CD630_07040 – Metal-dependent phosphohydrolase in Clostridioides difficile

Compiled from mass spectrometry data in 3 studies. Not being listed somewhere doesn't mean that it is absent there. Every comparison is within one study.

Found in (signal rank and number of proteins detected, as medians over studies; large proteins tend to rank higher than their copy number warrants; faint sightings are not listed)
  cultured cells (Clostridioides difficile with Agathobacter rectalis); rank 510 of 1700 (1 study)
  cultured cells; rank 520 of 1600 (3 studies, 340 to 570)

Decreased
  Clostridioides difficile 630 grown anaerobically in mGAM medium; co-culture with Agathobacter rectalis vs mono-culture: 1.7-fold (n=4)